Title: Uevld (UEV and lactate/malate dehyrogenase domains), Rattus norvegicus [A0A8I6ALM7]

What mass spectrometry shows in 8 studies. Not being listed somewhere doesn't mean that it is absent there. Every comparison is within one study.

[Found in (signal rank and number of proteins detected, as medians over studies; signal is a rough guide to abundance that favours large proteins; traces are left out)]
* NR8383 cells — rank 2900 of 6000 (1 study)
* cultured neuronal cells — rank 3500 of 6300 (1 study)
* spinal cord — rank 4000 of 6700 (2 studies, 3800 to 4100)
* heart primordium — rank 4400 of 7200 (1 study)
* kidney — rank 5000 of 7600 (2 studies, 4600 to 5300)
* INS-1E cells — rank 6200 of 10000 (1 study)

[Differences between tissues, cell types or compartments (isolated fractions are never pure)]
* Rattus norvegicus INS-1E cells; cytoplasm vs total lysate: 1.8-fold higher (n=3)